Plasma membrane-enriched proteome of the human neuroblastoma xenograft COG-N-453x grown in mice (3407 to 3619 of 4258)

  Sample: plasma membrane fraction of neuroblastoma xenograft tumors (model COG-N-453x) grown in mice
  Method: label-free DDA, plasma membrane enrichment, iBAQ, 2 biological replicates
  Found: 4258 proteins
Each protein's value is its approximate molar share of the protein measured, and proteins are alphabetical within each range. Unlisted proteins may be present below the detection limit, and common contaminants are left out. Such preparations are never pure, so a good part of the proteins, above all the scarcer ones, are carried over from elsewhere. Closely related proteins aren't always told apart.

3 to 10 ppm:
symbol	accession	name	known_location
AAMP	Q13685	Angio-associated migratory cell protein	cell membrane and cytoplasm
ACACA	Q13085	Acetyl-CoA carboxylase 1	cytoplasm and cytosol
ACAP2	Q15057	Arf-GAP with coiled-coil, ANK repeat and PH domain-containing protein 2	cell membrane and endosome membrane
ANKH	Q9HCJ1	Mineralization regulator ANKH	cell membrane
ANXA11	P50995	Annexin A11	cytoplasm and melanosome
ARFIP1	P53367	Arfaptin-1	Golgi
BABAM1	Q9NWV8	BRISC and BRCA1-A complex member 1	cytoplasm and nucleus
C1orf198	Q9H425	Uncharacterized protein C1orf198	cytoplasm
CCM2	Q9BSQ5	Cerebral cavernous malformations 2 protein	cytoplasm
CCND1	P24385	G1/S-specific cyclin-D1	nucleus and cytoplasm
CD93	Q9NPY3	Complement component C1q receptor	cell membrane
CHSY1	Q86X52	Chondroitin sulfate synthase 1	Golgi and secreted
CMIP	Q8IY22	C-Maf-inducing protein	nucleus and cytoplasm
CNTN3	Q9P232	Contactin-3	cell membrane
COA6	Q5JTJ3	Cytochrome c oxidase assembly factor 6 homolog	mitochondrion
COG4	Q9H9E3	Conserved oligomeric Golgi complex subunit 4	cytoplasm and cytosol
CTNND2	Q9UQB3	Catenin delta-2	nucleus and cell junction
CUL4A	Q13619	Cullin-4A	
DAB2IP	Q5VWQ8	Disabled homolog 2-interacting protein	cytoplasm and cell membrane
DHRSX	Q8N5I4	Polyprenol dehydrogenase	lipid droplet and secreted
DISP2	A7MBM2	Protein dispatched homolog 2	membrane
DKC1	O60832	H/ACA ribonucleoprotein complex subunit DKC1	nucleus and nucleolus
DLGAP4	Q9Y2H0	Disks large-associated protein 4	membrane
DMD	P11532	Dystrophin	cell membrane and sarcolemma
DNAJB12	Q9NXW2	DnaJ homolog subfamily B member 12	endoplasmic reticulum and nucleus
EFL1	Q7Z2Z2	Elongation factor-like GTPase 1	
EGFR	P00533	Epidermal growth factor receptor	cell membrane and endoplasmic reticulum
EIF4B	P23588	Eukaryotic translation initiation factor 4B	
EIPR1	Q53HC9	EARP and GARP complex-interacting protein 1	Golgi
ELAVL2	Q12926	ELAV-like protein 2	
ELP2	Q6IA86	Elongator complex protein 2	cytoplasm and nucleus
EXOSC2	Q13868	Exosome complex component RRP4	cytoplasm and nucleus
G3BP2	Q9UN86	Ras GTPase-activating protein-binding protein 2	cytoplasm and stress granule
GALK1	P51570	Galactokinase	
GATAD2B	Q8WXI9	Transcriptional repressor p66-beta	nucleus and chromosome
GDA	Q9Y2T3	Guanine deaminase	
GLCCI1	Q86VQ1	Glucocorticoid-induced transcript 1 protein	
GNA12	Q03113	Guanine nucleotide-binding protein subunit alpha-12	cell membrane and lateral cell membrane
GRN	P28799	Progranulin	secreted and lysosome
GSDME	O60443	Gasdermin-E	cell membrane and cytoplasm
HCFC1	P51610	Host cell factor 1	cytoplasm and nucleus
HIP1	O00291	Huntingtin-interacting protein 1	cytoplasm and nucleus
IFNGR1	P15260	Interferon gamma receptor 1	cell membrane
ISOC2	Q96AB3	Isochorismatase domain-containing protein 2	cytoplasm and nucleus
KCNH2	Q12809	Voltage-gated inwardly rectifying potassium channel KCNH2	cell membrane
LINGO1	Q96FE5	Leucine-rich repeat and immunoglobulin-like domain-containing nogo receptor-interacting protein 1	cell membrane
MCCC1	Q96RQ3	Methylcrotonoyl-CoA carboxylase subunit alpha, mitochondrial	mitochondrion
MED29	Q9NX70	Mediator of RNA polymerase II transcription subunit 29	nucleus
MTA1	Q13330	Metastasis-associated protein MTA1	nucleus and cytoplasm
MTFR1L	Q9H019	Mitochondrial fission regulator 1-like	mitochondrion
MTHFD2	P13995	Bifunctional methylenetetrahydrofolate dehydrogenase/cyclohydrolase, mitochondrial	mitochondrion
NBEA	Q8NFP9	Neurobeachin	cytoplasm and membrane
NHP2	Q9NX24	H/ACA ribonucleoprotein complex subunit 2	nucleus and nucleolus
NOMO1	Q15155	BOS complex subunit NOMO1	endoplasmic reticulum
NTPCR	Q9BSD7	Cancer-related nucleoside-triphosphatase	
NUP214	P35658	Nuclear pore complex protein Nup214	nucleus and nuclear pore complex
OSGEP	Q9NPF4	tRNA N6-adenosine threonylcarbamoyltransferase	cytoplasm and nucleus
PARVB	Q9HBI1	Beta-parvin	cell junction and focal adhesion
PIGG	Q5H8A4	GPI ethanolamine phosphate transferase 2, catalytic subunit	endoplasmic reticulum
PLBD2	Q8NHP8	Putative phospholipase B-like 2	lysosome
POLR2C	P19387	DNA-directed RNA polymerase II subunit RPB3	nucleus
POMGNT1	Q8WZA1	Protein O-linked-mannose beta-1,2-N-acetylglucosaminyltransferase 1	Golgi
POMT2	Q9UKY4	Protein O-mannosyl-transferase 2	endoplasmic reticulum
PPP1R16A	Q96I34	Protein phosphatase 1 regulatory subunit 16A	cell membrane
PPP6R3	Q5H9R7	Serine/threonine-protein phosphatase 6 regulatory subunit 3	cytoplasm and nucleus
PRPF4	O43172	U4/U6 small nuclear ribonucleoprotein Prp4	nucleus
PRPF6	O94906	Pre-mRNA-processing factor 6	nucleus and nucleoplasm
PSMG1	O95456	Proteasome assembly chaperone 1	cytoplasm and endoplasmic reticulum
PUS7	Q96PZ0	Pseudouridylate synthase 7 homolog	nucleus
RAF1	P04049	RAF proto-oncogene serine/threonine-protein kinase	cytoplasm and cell membrane
RANBP2	P49792	E3 SUMO-protein ligase RanBP2	nucleus and nuclear pore complex
RTL8A/RTL8B/RTL8C	Q9BWD3	Retrotransposon Gag-like protein 8A	
SEPTIN8	Q92599	Septin-8	cytoplasm and cytoskeleton
SGCD	Q92629	Delta-sarcoglycan	cell membrane and sarcolemma
SIRT5	Q9NXA8	NAD-dependent protein deacylase sirtuin-5, mitochondrial	mitochondrion and cytoplasm
SLC1A2	P43004	Excitatory amino acid transporter 2	cell membrane
SLC25A29	Q8N8R3	Mitochondrial basic amino acids transporter	mitochondrion
SLC25A32	Q9H2D1	Solute carrier family 25 member 32	mitochondrion
SLC2A6	Q9UGQ3	Solute carrier family 2, facilitated glucose transporter member 6	lysosome
SLC52A2/SLC52A1	Q9HAB3	Solute carrier family 52, riboflavin transporter, member 2	cell membrane
SPART	Q8N0X7	Spartin	cytoplasm and midbody
SPAST	Q9UBP0	Spastin	membrane and endoplasmic reticulum
SRCIN1	Q9C0H9	SRC kinase signaling inhibitor 1	cytoplasm and cytoskeleton
SRRT	Q9BXP5	Serrate RNA effector molecule homolog	nucleus and nucleoplasm
STAU1	O95793	Double-stranded RNA-binding protein Staufen homolog 1	cytoplasm and rough endoplasmic reticulum
TBC1D5	Q92609	TBC1 domain family member 5	endosome membrane and cytoplasmic vesicle
TCEAL4	Q96EI5	Transcription elongation factor A protein-like 4	nucleus
TMCC2	O75069	Transmembrane and coiled-coil domains protein 2	endoplasmic reticulum
TMEM14C	Q9P0S9	Transmembrane protein 14C	mitochondrion
TMEM201	Q5SNT2	Transmembrane protein 201	nucleus and cytoplasm
TOMM34	Q15785	Mitochondrial import receptor subunit TOM34	cytoplasm and mitochondrion
TRAPPC5	Q8IUR0	Trafficking protein particle complex subunit 5	Golgi and endoplasmic reticulum
TRAPPC9	Q96Q05	Trafficking protein particle complex subunit 9	Golgi and endoplasmic reticulum
TST	Q16762	Thiosulfate sulfurtransferase	mitochondrion
TUBGCP4	Q9UGJ1	Gamma-tubulin complex component 4	cytoplasm and cytoskeleton
TXNDC9	O14530	Thioredoxin domain-containing protein 9	cytoplasm and nucleus
UBR4	Q5T4S7	E3 ubiquitin-protein ligase UBR4	cytoplasm and cytoskeleton
USP10	Q14694	Ubiquitin carboxyl-terminal hydrolase 10	cytoplasm and nucleus
USP12	O75317	Ubiquitin carboxyl-terminal hydrolase 12	nucleus and cytoplasm
VPS39	Q96JC1	Vam6/Vps39-like protein	cytoplasm and lysosome
XRN2	Q9H0D6	5'-3' exoribonuclease 2	nucleus and nucleolus
YIPF1	Q9Y548	Protein YIPF1	Golgi and late endosome membrane
ZFPL1	O95159	Zinc finger protein-like 1	Golgi

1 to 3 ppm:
symbol	protein_id	protein	known_location
ABCB10	Q9NRK6	ATP-binding cassette sub-family B member 10, mitochondrial	mitochondrion
ABCF2	Q9UG63	ATP-binding cassette sub-family F member 2	
ACBD6	Q9BR61	Acyl-CoA-binding domain-containing protein 6	cytoplasm and nucleus
ACIN1	Q9UKV3	Apoptotic chromatin condensation inducer in the nucleus	nucleus and nucleoplasm
AFDN	P55196	Afadin	cell junction and adherens junction
AIDA	Q96BJ3	Axin interactor, dorsalization-associated protein	
AKT3	Q9Y243	RAC-gamma serine/threonine-protein kinase	nucleus and cytoplasm
ANKFY1	Q9P2R3	Rabankyrin-5	cytoplasm and endosome membrane
ANKIB1	Q9P2G1	Ankyrin repeat and IBR domain-containing protein 1	
BCAR1	P56945	Breast cancer anti-estrogen resistance protein 1	cell junction and focal adhesion
BCCIP	Q9P287	BRCA2 and CDKN1A-interacting protein	nucleus and cytoplasm
BMPR1B	O00238	Bone morphogenetic protein receptor type-1B	cell membrane
C1QL1	O75973	C1q-related factor	secreted
CCZ1/CCZ1B	P86791	Vacuolar fusion protein CCZ1 homolog	lysosome
CDC42BPB	Q9Y5S2	Serine/threonine-protein kinase MRCK beta	cytoplasm and cell membrane
CEP41	Q9BYV8	Centrosomal protein of 41 kDa	cytoplasm and cytoskeleton
CGREF1	Q99674	Cell growth regulator with EF hand domain protein 1	secreted
CHST12	Q9NRB3	Carbohydrate sulfotransferase 12	Golgi
CLVS2	Q5SYC1	Clavesin-2	Golgi and cytoplasmic vesicle
CNTNAP2	Q9UHC6	Contactin-associated protein-like 2	membrane and cell projection
DNAAF5	Q86Y56	Dynein axonemal assembly factor 5	cytoplasm and dynein axonemal particle
DPY19L1	Q2PZI1	Protein C-mannosyl-transferase DPY19L1	endoplasmic reticulum
DTNA	Q9Y4J8	Dystrobrevin alpha	cytoplasm and synapse
ECPAS	Q5VYK3	Proteasome adapter and scaffold protein ECM29	endoplasmic reticulum and endosome
EHD4	Q9H223	EH domain-containing protein 4	early endosome membrane and recycling endosome membrane
EIF2B2	P49770	Translation initiation factor eIF2B subunit beta	cytoplasm and cytosol
ELP3	Q9H9T3	Elongator complex protein 3	cytoplasm and nucleus
ENDOG	Q14249	Endonuclease G, mitochondrial	mitochondrion
ENG	P17813	Endoglin	cell membrane
EPN1	Q9Y6I3	Epsin-1	cytoplasm and cell membrane
FKTN	O75072	Ribitol-5-phosphate transferase FKTN	Golgi and cytoplasm
FLII	Q13045	Protein flightless-1 homolog	nucleus and cytoplasm
GALNT16	Q8N428	Polypeptide N-acetylgalactosaminyltransferase 16	Golgi
GBA2	Q9HCG7	Non-lysosomal glucosylceramidase	endoplasmic reticulum and Golgi
GDAP2	Q9NXN4	Ganglioside-induced differentiation-associated protein 2	
GIT2	Q14161	ARF GTPase-activating protein GIT2	
GLUD1/GLUD2	P00367	Glutamate dehydrogenase 1, mitochondrial	mitochondrion and endoplasmic reticulum
GMPPB	Q9Y5P6	Mannose-1-phosphate guanylyltransferase catalytic subunit beta	cytoplasm
GRIK3	Q13003	Glutamate receptor ionotropic, kainate 3	cell membrane and postsynaptic cell membrane
GSPT2	Q8IYD1	Eukaryotic peptide chain release factor GTP-binding subunit ERF3B	cytoplasm
GTF3C2	Q8WUA4	General transcription factor 3C polypeptide 2	nucleus
GTF3C5	Q9Y5Q8	General transcription factor 3C polypeptide 5	nucleus
HK2	P52789	Hexokinase-2	mitochondrion and cytoplasm
IRF2BPL	Q9H1B7	Probable E3 ubiquitin-protein ligase IRF2BPL	nucleus
ISL1	P61371	Insulin gene enhancer protein ISL-1	nucleus
ITSN1	Q15811	Intersectin-1	endomembrane system and synapse
LAMC1	P11047	Laminin subunit gamma-1	secreted and extracellular space
LPP	Q93052	Lipoma-preferred partner	nucleus and cytoplasm
LRCH1	Q9Y2L9	Leucine-rich repeat and calponin homology domain-containing protein 1	cytoplasm
LRCH3	Q96II8	DISP complex protein LRCH3	cytoplasm
LRRN3	Q9H3W5	Leucine-rich repeat neuronal protein 3	membrane
LSM14B	Q9BX40	Protein LSM14 homolog B	cytoplasm and cytoplasmic ribonucleoprotein granule
LTBR	P36941	Tumor necrosis factor receptor superfamily member 3	membrane
MARCHF11	A6NNE9	E3 ubiquitin-protein ligase MARCHF11	cytoplasmic vesicle membrane
MCUR1	Q96AQ8	Mitochondrial calcium uniporter regulator 1	mitochondrion
MPI	P34949	Mannose-6-phosphate isomerase	cytoplasm
MRPL32	Q9BYC8	Large ribosomal subunit protein bL32m	mitochondrion
MVB12B	Q9H7P6	Multivesicular body subunit 12B	endosome and late endosome membrane
MVK	Q03426	Mevalonate kinase	cytoplasm and peroxisome
NAGA	P17050	Alpha-N-acetylgalactosaminidase	lysosome
NXF1	Q9UBU9	Nuclear RNA export factor 1	nucleus and nucleoplasm
OCRL	Q01968	Inositol polyphosphate 5-phosphatase OCRL	cytoplasmic vesicle and phagosome membrane
PAWR	Q96IZ0	PRKC apoptosis WT1 regulator protein	cytoplasm and nucleus
PCDHGB2	Q9Y5G2	Protocadherin gamma-B2	cell membrane
PCID2	Q5JVF3	PCI domain-containing protein 2	cytoplasm and nucleus
PCLO	Q9Y6V0	Protein piccolo	presynaptic active zone
PDCL	Q13371	Phosducin-like protein	cell projection and cilium
PDZRN3	Q9UPQ7	E3 ubiquitin-protein ligase PDZRN3	synapse and cytoplasm
PEX5	P50542	Peroxisomal targeting signal 1 receptor	cytoplasm and cytosol
PGM3	O95394	Phosphoacetylglucosamine mutase	
PHF5A	Q7RTV0	PHD finger-like domain-containing protein 5A	nucleus
PLCG1	P19174	1-phosphatidylinositol 4,5-bisphosphate phosphodiesterase gamma-1	cell projection and lamellipodium
POFUT2	Q9Y2G5	GDP-fucose protein O-fucosyltransferase 2	endoplasmic reticulum and Golgi
POLR2B	P30876	DNA-directed RNA polymerase II subunit RPB2	nucleus
POM121C	A8CG34	Nuclear envelope pore membrane protein POM 121C	nucleus and nuclear pore complex
PPP1R12A	O14974	Protein phosphatase 1 regulatory subunit 12A	cytoplasm and cytoskeleton
PRCP	P42785	Lysosomal Pro-X carboxypeptidase	lysosome
QTRT1	Q9BXR0	Queuine tRNA-ribosyltransferase catalytic subunit 1	cytoplasm and mitochondrion
RALGAPB	Q86X10	Ral GTPase-activating protein subunit beta	
RASAL2	Q9UJF2	Ras GTPase-activating protein nGAP	
RCC1	P18754	Regulator of chromosome condensation	nucleus and chromosome
RHBDD1	Q8TEB9	Rhomboid-related protein 4	endoplasmic reticulum and mitochondrion
RNF20	Q5VTR2	E3 ubiquitin-protein ligase BRE1A	nucleus
RPTOR	Q8N122	Regulatory-associated protein of mTOR	lysosome and cytoplasm
SAMD1	Q6SPF0	Sterile alpha motif domain-containing protein 1	nucleus and chromosome
SAPCD2	Q86UD0	Suppressor APC domain-containing protein 2	cytoplasm and nucleus
SCYL2	Q6P3W7	SCY1-like protein 2	cytoplasmic vesicle and clathrin-coated vesicle
SEC23IP	Q9Y6Y8	SEC23-interacting protein	cytoplasmic vesicle and copii-coated vesicle membrane
SKIC2	Q15477	Superkiller complex protein 2	nucleus and cytoplasm
SKIC3	Q6PGP7	Superkiller complex protein 3	cytoplasm and nucleus
SLC25A33	Q9BSK2	Solute carrier family 25 member 33	mitochondrion
SMAD4	Q13485	Mothers against decapentaplegic homolog 4	cytoplasm and nucleus
SMPD2	O60906	Sphingomyelin phosphodiesterase 2	cell membrane
SNX9	Q9Y5X1	Sorting nexin-9	cytoplasmic vesicle membrane and cell membrane
STAB1	Q9NY15	Stabilin-1	membrane
SUPT7L	O94864	STAGA complex 65 subunit gamma	nucleus
SURF4	O15260	Surfeit locus protein 4	endoplasmic reticulum and Golgi
SYNE2	Q8WXH0	Nesprin-2	nucleus and sarcoplasmic reticulum membrane
TBCE	Q15813	Tubulin-specific chaperone E	cytoplasm and cytoskeleton
TMED8	Q6PL24	Protein TMED8	
TMEM145	Q8NBT3	Transmembrane protein 145	membrane
TNFRSF10B	O14763	Tumor necrosis factor receptor superfamily member 10B	membrane
TRIM2	Q9C040	Tripartite motif-containing protein 2	cytoplasm
TTC17	Q96AE7	Tetratricopeptide repeat protein 17	cytoplasm and cell membrane
UBE2T	Q9NPD8	Ubiquitin-conjugating enzyme E2 T	nucleus
ULK3	Q6PHR2	Serine/threonine-protein kinase ULK3	cytoplasm
VPS18	Q9P253	Vacuolar protein sorting-associated protein 18 homolog	late endosome membrane and lysosome
WASHC5	Q12768	WASH complex subunit 5	cytoplasm and cytosol
WDR11	Q9BZH6	WD repeat-containing protein 11	cytoplasm and cytoskeleton
YARS1	P54577	Tyrosine--tRNA ligase, cytoplasmic	cytoplasm and nucleus